Arabidopsis thaliana PCK2 (Phosphoenolpyruvate carboxykinase (ATP) 2)

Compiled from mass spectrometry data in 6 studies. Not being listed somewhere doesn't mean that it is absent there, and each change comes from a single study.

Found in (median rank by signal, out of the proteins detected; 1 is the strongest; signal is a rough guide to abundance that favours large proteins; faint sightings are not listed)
root | #1200 of 7300 (2 studies, 760 to 1700)
seedling | #4600 of 6800 (1 study)

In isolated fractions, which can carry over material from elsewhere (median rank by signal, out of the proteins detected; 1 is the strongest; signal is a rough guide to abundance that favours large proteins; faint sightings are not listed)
pollen, mitochondria | #220 of 880 (1 study)
inflorescence, nuclei-enriched extract | #530 of 3200 (1 study)

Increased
carbon starvation vs control with carbon, in Arabidopsis thaliana Col-0 plants: 1.8× (n=4)
carbon starvation vs control with carbon, in atg8 nine-gene mutant, in Arabidopsis thaliana plants: 1.8× (n=4)

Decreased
nitrogen starvation vs control with nitrogen, in atg5 knockout, in Arabidopsis thaliana plants: 3.3× (n=4)
nitrogen starvation vs control with nitrogen, in atg8 nine-gene mutant, in Arabidopsis thaliana plants: 5.8× (n=4)